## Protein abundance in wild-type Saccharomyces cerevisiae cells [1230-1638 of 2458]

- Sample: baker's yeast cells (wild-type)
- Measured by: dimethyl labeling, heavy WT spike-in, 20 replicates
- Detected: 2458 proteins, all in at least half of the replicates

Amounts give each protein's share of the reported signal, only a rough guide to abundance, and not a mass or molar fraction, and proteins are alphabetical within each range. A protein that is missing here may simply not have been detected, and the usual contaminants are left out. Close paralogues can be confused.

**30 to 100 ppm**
- ARL1 (ADP-ribosylation factor-like protein 1)
- ARP5 (Actin-related protein 5)
- BCH1 (Protein BCH1)
- BRO1 (Vacuolar-sorting protein BRO1)
- CCC1 (Protein CCC1)
- CDC21 (Thymidylate synthase)
- CHZ1 (Histone H2A.Z-specific chaperone CHZ1)
- CTR9 (RNA polymerase-associated protein CTR9)
- CYB5 (Cytochrome b5)
- DDI1 (DNA damage-inducible protein 1)
- ELO1 (Fatty acid elongase 1)
- ENT2 (Epsin-2)
- ERP2 (Protein ERP2)
- GAD1 (Glutamate decarboxylase)
- GDH2 (NAD-specific glutamate dehydrogenase)
- GET1 (Golgi to ER traffic protein 1)
- HBS1 (Elongation factor 1 alpha-like protein)
- HRR25 (Casein kinase I homolog HRR25)
- LSM12 (Protein LSM12)
- MCM6 (DNA replication licensing factor MCM6)
- MGM101 (Mitochondrial genome maintenance protein MGM101)
- MIX17 (Mitochondrial intermembrane space cysteine motif-containing protein MIX17)
- MKT1 (Post-transcriptional regulator MKT1)
- MNN9 (Mannan polymerase complexes subunit MNN9)
- NOP8 (60S ribosome subunit biogenesis protein NOP8)
- NQM1 (Transaldolase NQM1)
- NUP145 (Nucleoporin NUP145)
- PRE4 (Proteasome subunit beta type-7)
- RET1 (DNA-directed RNA polymerase III subunit RPC2)
- RFS1 (Protein RFS1)
- RPC53 (DNA-directed RNA polymerase III subunit RPC4)
- RPE1 (Ribulose-phosphate 3-epimerase)
- RPL36A (Large ribosomal subunit protein eL36A)
- SCJ1 (DnaJ-related protein SCJ1)
- SFT2 (Protein transport protein SFT2)
- SML1 (Ribonucleotide reductase inhibitor protein SML1)
- STE20 (Serine/threonine-protein kinase STE20)
- SUR7 (Protein SUR7)
- SYO1 (Synchronized import protein 1)
- TAF5 (SAGA complex/transcription factor TFIID complex subunit TAF5)
- TAF6 (SAGA complex/transcription factor TFIID complex subunit TAF6)
- TDA3 (Putative oxidoreductase TDA3)
- TRM8 (tRNA (guanine-N(7)-)-methyltransferase)
- TRM82 (tRNA (guanine-N(7)-)-methyltransferase non-catalytic subunit TRM82)
- TRP4 (Anthranilate phosphoribosyltransferase)
- YJU3 (Monoglyceride lipase)

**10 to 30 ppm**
- ABD1 (mRNA cap guanine-N(7) methyltransferase)
- ABF1 (ARS-binding factor 1)
- ACL4 (Assembly chaperone of RPL4)
- ADE8 (Phosphoribosylglycinamide formyltransferase)
- AGE2 (ADP-ribosylation factor GTPase-activating protein effector protein 2)
- AIM29 (Altered inheritance rate of mitochondria protein 29)
- ALE1 (Lysophospholipid acyltransferase)
- ALG9 (Alpha-1,2-mannosyltransferase ALG9)
- ALR1 (Magnesium transporter ALR1)
- ANP1 (Mannan polymerase II complex ANP1 subunit)
- APE4 (Aspartyl aminopeptidase 4)
- APL5 (AP-3 complex subunit delta)
- APL6 (AP-3 complex subunit beta)
- APM3 (AP-3 complex subunit mu)
- APN1 (Apurinic-apyrimidinic endonuclease 1)
- ARD1 (N-terminal acetyltransferase A complex catalytic subunit ARD1)
- ARE2 (Sterol O-acyltransferase 2)
- ARG5,6 (Protein ARG5,6, mitochondrial)
- ARP7 (Actin-related protein 7)
- ASF1 (Histone chaperone ASF1)
- ASG1 (Activator of stress genes 1)
- ATG27 (Autophagy-related protein 27)
- ATG33 (Autophagy-related protein 33)
- ATO3 (Ammonia transport outward protein 3)
- AVT1 (Vacuolar amino acid transporter 1)
- BNA1 (3-hydroxyanthranilate 3,4-dioxygenase)
- BNA4 (Kynurenine 3-monooxygenase)
- BNI5 (Bud neck protein 5)
- BUD20 (Bud site selection protein 20)
- BUD23 (18S rRNA (guanine(1575)-N(7))-methyltransferase)
- BUG1 (Binder of USO1 and GRH1 protein 1)
- CCA1 (CCA tRNA nucleotidyltransferase, mitochondrial)
- CDC11 (Cell division control protein 11)
- CDC31 (Cell division control protein 31)
- CDC36 (General negative regulator of transcription subunit 2)
- CDC42 (Cell division control protein 42)
- CDC55 (Protein phosphatase PP2A regulatory subunit B)
- CDC73 (Cell division control protein 73)
- CET1 (mRNA-capping enzyme subunit beta)
- CHO1 (CDP-diacylglycerol--serine O-phosphatidyltransferase)
- CHS3 (Chitin synthase 3)
- CIR2 (Probable electron transfer flavoprotein-ubiquinone oxidoreductase, mitochondrial)
- CKI1 (Choline kinase)
- CMK2 (Calcium/calmodulin-dependent protein kinase II)
- CMP2 (Serine/threonine-protein phosphatase 2B catalytic subunit A2)
- CNS1 (Hsp70/Hsp90 co-chaperone CNS1)
- COT1 (Vacuolar zinc transporter COT1)
- COX12 (Cytochrome c oxidase subunit 12, mitochondrial)
- COX13 (Cytochrome c oxidase subunit 13, mitochondrial)
- COX2 (Cytochrome c oxidase subunit 2)
- COX5B (Cytochrome c oxidase subunit 5B, mitochondrial)
- COY1 (Protein CASP)
- CSL4 (Exosome complex component CSL4)
- CTS1 (Endochitinase)
- CUE1 (Coupling of ubiquitin conjugation to ER degradation protein 1)
- CWH43 (Protein CWH43)
- CYM1 (Presequence protease, mitochondrial)
- DDP1 (Diphosphoinositol polyphosphate phosphohydrolase DDP1)
- DID2 (Vacuolar protein-sorting-associated protein 46)
- DIG1 (Down-regulator of invasive growth 1)
- DNF1 (Phospholipid-transporting ATPase DNF1)
- DOA1 (Protein DOA1)
- DOG2/DOG1 (2-deoxyglucose-6-phosphate phosphatase 2)
- DOT5 (Peroxiredoxin DOT5)
- DPH2 (2-(3-amino-3-carboxypropyl)histidine synthase subunit 2)
- DTD1 (D-aminoacyl-tRNA deacylase)
- DUT1 (Deoxyuridine 5'-triphosphate nucleotidohydrolase)
- EAP1 (Protein EAP1)
- ECM1 (Shuttling pre-60S factor ECM1)
- ECM14 (Inactive metallocarboxypeptidase ECM14)
- ELO3 (Fatty acid elongase 3)
- ELP2 (Elongator complex protein 2)
- EMC2 (ER membrane protein complex subunit 2)
- EMC4 (ER membrane protein complex subunit 4)
- EMP70 (Transmembrane 9 superfamily member 1)
- ENT1 (Epsin-1)
- EPS1 (ER-retained PMA1-suppressing protein 1)
- ERG8 (Phosphomevalonate kinase)
- EUG1 (Protein disulfide-isomerase EUG1)
- FAT1 (Very long-chain fatty acid transport protein)
- FET5 (Iron transport multicopper oxidase FET5)
- FMP27 (Protein FMP27, mitochondrial)
- FMP41 (Oxaloacetate tautomerase FMP41, mitochondrial)
- FMP42 (Protein FMP42)
- FMP52 (Protein FMP52, mitochondrial)
- FPR2 (Peptidyl-prolyl cis-trans isomerase FPR2)
- FRE1 (Ferric/cupric reductase transmembrane component 1)
- FUN30 (ATP-dependent helicase FUN30)
- GCD1 (Translation initiation factor eIF2B subunit gamma)
- GCN3 (Translation initiation factor eIF2B subunit alpha)
- GEA2 (ARF guanine-nucleotide exchange factor 2)
- GGA1 (ADP-ribosylation factor-binding protein GGA1)
- GIM3 (Prefoldin subunit 4)
- GIM4 (Prefoldin subunit 2)
- GIM5 (Prefoldin subunit 5)
- GIN4 (Serine/threonine-protein kinase GIN4)
- GIR2 (Protein GIR2)
- GIS2 (Zinc finger protein GIS2)
- GLC3 (1,4-alpha-glucan-branching enzyme)
- GLE2 (mRNA export factor GLE2)
- GLO1 (Glyoxalase I)
- GON7 (EKC/KEOPS complex subunit GON7)
- GOR1 (Glyoxylate reductase 1)
- GPA1 (Guanine nucleotide-binding protein alpha-1 subunit)
- GPI16 (GPI transamidase component GPI16)
- GPI17 (GPI transamidase component GPI17)
- GRH1 (GRASP65 homolog protein 1)
- GTS1 (Protein GTS1)
- GUT2 (Glycerol-3-phosphate dehydrogenase, mitochondrial)
- HAT2 (Histone acetyltransferase type B subunit 2)
- HEL2 (E3 ubiquitin-protein ligase HEL2)
- HEM12 (Uroporphyrinogen decarboxylase)
- HEM3 (Porphobilinogen deaminase)
- HFD1 (Fatty aldehyde dehydrogenase HFD1)
- HRK1 (Serine/threonine-protein kinase HRK1)
- HSP31 (Glutathione-independent glyoxalase HSP31)
- IFA38 (Very-long-chain 3-oxoacyl-CoA reductase)
- IGO1 (mRNA stability protein IGO1)
- IGO2 (mRNA stability protein IGO2)
- IMD2/IMD1 (Inosine-5'-monophosphate dehydrogenase 2)
- IMH1 (Golgin IMH1)
- IMP4 (U3 small nucleolar ribonucleoprotein protein IMP4)
- IPI3 (Pre-rRNA-processing protein IPI3)
- ISD11 (Protein ISD11)
- ISN1 (IMP-specific 5'-nucleotidase 1)
- KAP122 (Importin beta-like protein KAP122)
- KEL1 (Kelch repeat-containing protein 1)
- KEX1 (Pheromone-processing carboxypeptidase KEX1)
- KTR4 (Probable mannosyltransferase KTR4)
- LAC1 (Ceramide synthase LAC1)
- LCB4 (Sphingoid long chain base kinase 4)
- LCP5 (U3 small nucleolar ribonucleoprotein protein LCP5)
- LEC1 (PX domain-containing protein LEC1)
- LEM3 (Phospholipid-transporting ATPase accessory subunit LEM3)
- LEO1 (RNA polymerase-associated protein LEO1)
- LRP1 (Exosome complex protein LRP1)
- LSB1 (LAS seventeen-binding protein 1)
- LSB5 (LAS seventeen-binding protein 5)
- LSO2 (Protein LSO2)
- LTV1 (Protein LTV1)
- MAK16 (Protein MAK16)
- MAM33 (Mitochondrial acidic protein MAM33)
- MAS1 (Mitochondrial-processing peptidase subunit beta)
- MCD4 (GPI ethanolamine phosphate transferase 1)
- MCM1 (Pheromone receptor transcription factor)
- MCY1 (Putative mitochondrial cysteine synthase)
- MDG1 (Signal transduction protein MDG1)
- MDM20 (N-terminal acetyltransferase B complex subunit MDM20)
- MET10 (Sulfite reductase [NADPH] flavoprotein component)
- MET12 (Methylenetetrahydrofolate reductase 1)
- MET14 (Adenylyl-sulfate kinase)
- MET5 (Sulfite reductase [NADPH] subunit beta)
- MIA40 (Mitochondrial intermembrane space import and assembly protein 40)
- MIC10 (MICOS complex subunit MIC10)
- MNN1 (Alpha-1,3-mannosyltransferase MNN1)
- MNN10 (Probable alpha-1,6-mannosyltransferase MNN10)
- MNP1 (Large ribosomal subunit protein bL12m)
- MOT1 (TATA-binding protein-associated factor MOT1)
- MPD2 (Protein disulfide isomerase MPD2)
- MRN1 (RNA-binding protein MRN1)
- MRS6 (Rab proteins geranylgeranyltransferase component A)
- MSH2 (DNA mismatch repair protein MSH2)
- MSS51 (Protein MSS51, mitochondrial)
- MYO3 (Myosin-3)
- NAS6 (Probable 26S proteasome regulatory subunit p28)
- NBR9 (Endonuclease NBR9)
- NCE102 (Non-classical export protein 2)
- NFS1 (Cysteine desulfurase, mitochondrial)
- NHP6B (Non-histone chromosomal protein 6B)
- NMA1 (Nicotinamide/nicotinic acid mononucleotide adenylyltransferase 1)
- NMD5 (Nonsense-mediated mRNA decay protein 5)
- NNT1 (Protein N-terminal and lysine N-methyltransferase EFM7)
- NOB1 (20S-pre-rRNA D-site endonuclease NOB1)
- NOP15 (Ribosome biogenesis protein 15)
- NOP16 (Nucleolar protein 16)
- NOP53 (Ribosome biogenesis protein NOP53)
- NPC2 (Phosphatidylglycerol/phosphatidylinositol transfer protein)
- NPL4 (Nuclear protein localization protein 4)
- NRD1 (Protein NRD1)
- NSG2 (Protein NSG2)
- NUP1 (Nucleoporin NUP1)
- NUP100 (Nucleoporin NUP100/NSP100)
- NUP157 (Nucleoporin NUP157)
- NUP192 (Nucleoporin NUP192)
- NUP49 (Nucleoporin NUP49/NSP49)
- NUP53 (Nucleoporin NUP53)
- NUP84 (Nucleoporin NUP84)
- NUT1 (Mediator of RNA polymerase II transcription subunit 5)
- OSH2 (Oxysterol-binding protein homolog 2)
- OSM1 (Fumarate reductase 2)
- OST2 (Dolichyl-diphosphooligosaccharide--protein glycosyltransferase subunit OST2)
- OTU2 (OTU domain-containing protein 2)
- PAC10 (Prefoldin subunit 3)
- PAL1 (Protein PAL1)
- PAM1 (Protein PAM1)
- PAN6 (Pantoate--beta-alanine ligase)
- PAP1 (Poly(A) polymerase)
- PAR32 (Protein PAR32)
- PBA1 (Proteasome chaperone 1)
- PDR12 (ATP-dependent permease PDR12)
- PHO81 (Phosphate system positive regulatory protein PHO81)
- PHO86 (Inorganic phosphate transporter PHO86)
- PHO91 (Low-affinity phosphate transporter PHO91)
- PLB1 (Lysophospholipase 1)
- PMT6 (Dolichyl-phosphate-mannose--protein mannosyltransferase 6)
- PMU1 (Probable phosphoglycerate mutase PMU1)
- PNO1 (Pre-rRNA-processing protein PNO1)
- POP2 (Poly(A) ribonuclease POP2)
- PTC7 (Protein phosphatase 2C homolog 7, mitochondrial)
- PTH2 (Peptidyl-tRNA hydrolase 2)
- PUF3 (mRNA-binding protein PUF3)
- PUS4 (tRNA pseudouridine synthase 4)
- PWP2 (Periodic tryptophan protein 2)
- PXR1 (Protein PXR1)
- QCR7 (Cytochrome b-c1 complex subunit 7, mitochondrial)
- RAS1 (Ras-like protein 1)
- RBD2 (Rhomboid-type serine protease 2)
- RBK1 (Ribokinase)
- RCF2 (Respiratory supercomplex factor 2, mitochondrial)
- RCN2 (Regulator of calcineurin 2)
- REG1 (Resistance to glucose repression protein 1)
- REH1 (Cytoplasmic 60S subunit biogenesis factor REH1)
- REI1 (Cytoplasmic 60S subunit biogenesis factor REI1)
- RFA2 (Replication factor A protein 2)
- RFC1 (Replication factor C subunit 1)
- RFC3 (Replication factor C subunit 3)
- RFC4 (Replication factor C subunit 4)
- RHO5 (GTP-binding protein RHO5)
- RIA1 (Ribosome assembly protein 1)
- RIP1 (Cytochrome b-c1 complex subunit Rieske, mitochondrial)
- RIX1 (Pre-rRNA-processing protein RIX1)
- RIX7 (Ribosome biogenesis ATPase RIX7)
- RMT2 (Protein arginine N-methyltransferase 2)
- ROK1 (ATP-dependent RNA helicase ROK1)
- ROT2 (Glucosidase 2 subunit alpha)
- RPA34 (DNA-directed RNA polymerase I subunit RPA34)
- RPB3 (DNA-directed RNA polymerase II subunit RPB3)
- RPB4 (DNA-directed RNA polymerase II subunit RPB4)
- RPC17 (DNA-directed RNA polymerase III subunit RPC9)
- RPC37 (DNA-directed RNA polymerase III subunit RPC5)
- RPC82 (DNA-directed RNA polymerase III subunit RPC3)
- RPD3 (Histone deacetylase RPD3)
- RPF1 (Ribosome production factor 1)
- RPL22B (Large ribosomal subunit protein eL22B)
- RPL9B (Large ribosomal subunit protein uL6B)
- RPN13 (26S proteasome regulatory subunit RPN13)
- RPP1 (Ribonuclease P/MRP protein subunit RPP1)
- RRP14 (Ribosomal RNA-processing protein 14)
- RRP15 (Ribosomal RNA-processing protein 15)
- RRP4 (Exosome complex component RRP4)
- RRP42 (Exosome complex component RRP42)
- RRP43 (Exosome complex component RRP43)
- RRP8 (25S rRNA (adenine(645)-N(1))-methyltransferase)
- RRP9 (Ribosomal RNA-processing protein 9)
- RRS1 (Regulator of ribosome biosynthesis)
- RSA4 (Ribosome assembly protein 4)
- RSC30 (Chromatin structure-remodeling complex protein RSC30)
- RSC58 (Chromatin structure-remodeling complex protein RSC58)
- RSC6 (Chromatin structure-remodeling complex protein RSC6)
- RSC9 (Chromatin structure-remodeling complex subunit RSC9)
- RTF1 (RNA polymerase-associated protein RTF1)
- RTN2 (Reticulon-like protein 2)
- RTS1 (Serine/threonine-protein phosphatase 2A 56 kDa regulatory subunit delta isoform)
- RTT10 (tRNA (34-2'-O)-methyltransferase regulator RTT10)
- RTT106 (Histone chaperone RTT106)
- SAC3 (Nuclear mRNA export protein SAC3)
- SAM3 (S-adenosylmethionine permease SAM3)
- SBH1 (Protein transport protein SBH1)
- SCH9 (Serine/threonine-protein kinase SCH9)
- SDO1 (Ribosome maturation protein SDO1)
- SDS23 (Protein SDS23)
- SEC22 (Protein transport protein SEC22)
- SEC62 (Translocation protein SEC62)
- SEC72 (Translocation protein SEC72)
- SEH1 (Nucleoporin SEH1)
- SEM1 (26S proteasome complex subunit SEM1)
- SEN1 (Helicase SEN1)
- SER2 (Phosphoserine phosphatase)
- SFB2 (SED5-binding protein 2)
- SHE3 (SWI5-dependent HO expression protein 3)
- SHR3 (Secretory component protein SHR3)
- SIS2 (Phosphopantothenoylcysteine decarboxylase subunit SIS2)
- SMB1 (Small nuclear ribonucleoprotein-associated protein B)
- SMC3 (Structural maintenance of chromosomes protein 3)
- SMY2 (Protein SMY2)
- SNC1 (Synaptobrevin homolog 1)
- SNC2 (Synaptobrevin homolog 2)
- SNF4 (5'-AMP-activated protein kinase subunit gamma)
- SNF7 (Vacuolar-sorting protein SNF7)
- SNL1 (HSP70 co-chaperone SNL1)
- SPC2 (Signal peptidase complex subunit 2)
- SPT15 (TATA-box-binding protein)
- SRP14 (Signal recognition particle subunit SRP14)
- SSF1 (Ribosome biogenesis protein SSF1)
- SSM4 (ERAD-associated E3 ubiquitin-protein ligase DOA10)
- SSO1 (Protein SSO1)
- SST2 (Protein SST2)
- STF2 (ATPase-stabilizing factor 15 kDa protein)
- SUA7 (Transcription initiation factor IIB)
- SUB1 (RNA polymerase II transcriptional coactivator SUB1)
- SUR2 (Sphingolipid C4-hydroxylase SUR2)
- SWA2 (Auxilin-like clathrin uncoating factor SWA2)
- SWD2 (COMPASS component SWD2)
- SWH1 (Oxysterol-binding protein homolog 1)
- SWI3 (SWI/SNF complex subunit SWI3)
- SWP1 (Dolichyl-diphosphooligosaccharide--protein glycosyltransferase subunit SWP1)
- SYH1 (SMY2 homolog 2)
- TAE1 (Alpha N-terminal protein methyltransferase 1)
- TAF12 (SAGA complex/transcription factor TFIID complex subunit TAF12)
- TAN1 (tRNA acetyltransferase TAN1)
- TFS1 (Carboxypeptidase Y inhibitor)
- TMA16 (Translation machinery-associated protein 16)
- TOM71 (Protein TOM71)
- TPO2 (Polyamine transporter 2)
- TRA1 (SAGA complex/NuA4 acetyltransferase complex subunit TRA1)
- TRL1 (tRNA ligase)
- TRM5 (tRNA (guanine(37)-N(1))-methyltransferase)
- TSC13 (Very-long-chain enoyl-CoA reductase)
- TY1B-LR3 (Transposon Ty1-LR3 Gag-Pol polyprotein)
- TYR1 (Prephenate dehydrogenase [NADP(+)])
- TYW1 (S-adenosyl-L-methionine-dependent tRNA 4-demethylwyosine synthase)
- UBC9 (SUMO-conjugating enzyme UBC9)
- UBP14 (Ubiquitin carboxyl-terminal hydrolase 14)
- UBP15 (Ubiquitin carboxyl-terminal hydrolase 15)
- UFD1 (Ubiquitin fusion degradation protein 1)
- UFD4 (Ubiquitin fusion degradation protein 4)
- URA8 (CTP synthase 2)
- URB2 (Nucleolar pre-ribosomal-associated protein 2)
- URE2 (Transcriptional regulator URE2)
- UTP18 (U3 small nucleolar RNA-associated protein 18)
- UTP23 (rRNA-processing protein UTP23)
- UTP25 (U3 small nucleolar RNA-associated protein 25)
- UTP4 (U3 small nucleolar RNA-associated protein 4)
- UTP5 (U3 small nucleolar RNA-associated protein 5)
- UTR4 (Enolase-phosphatase E1)
- VID27 (Vacuolar import and degradation protein 27)
- VPS5 (Vacuolar protein sorting-associated protein 5)
- VTA1 (Vacuolar protein sorting-associated protein VTA1)
- VTI1 (t-SNARE VTI1)
- WHI3 (Protein WHI3)
- YCR016W (Uncharacterized protein YCR016W)
- YCR087C-A (UPF0743 protein YCR087C-A)
- YDL086W (Putative carboxymethylenebutenolidase)
- YET3 (Endoplasmic reticulum transmembrane protein 3)
- YFR006W (Uncharacterized peptidase YFR006W)
- YHR112C (Uncharacterized trans-sulfuration enzyme YHR112C)
- YIM1 (Protein YIM1)
- YIR035C (Uncharacterized oxidoreductase YIR035C)
- YKL100C (Probable intramembrane protease YKL100C)
- YKR070W (Mitochondrial hydrolase YKR070W)
- YLR419W (Putative ATP-dependent RNA helicase YLR419W)
- YML079W (Uncharacterized protein YML079W)
- YMR196W (Uncharacterized protein YMR196W)
- YMR295C (Uncharacterized protein YMR295C)
- YNR034W-A (Uncharacterized protein YNR034W-A)
- YOR1 (Oligomycin resistance ATP-dependent permease YOR1)
- YOR283W (Broad-specificity phosphatase YOR283W)
- YPR172W (Pyridoxamine 5'-phosphate oxidase homolog)
- YRA2 (RNA annealing protein YRA2)
- YRB2 (Ran-specific GTPase-activating protein 2)
- YRO2 (Protein YRO2)
- YTA12 (Mitochondrial inner membrane m-AAA protease component YTA12)
- ZTA1 (Probable quinone oxidoreductase)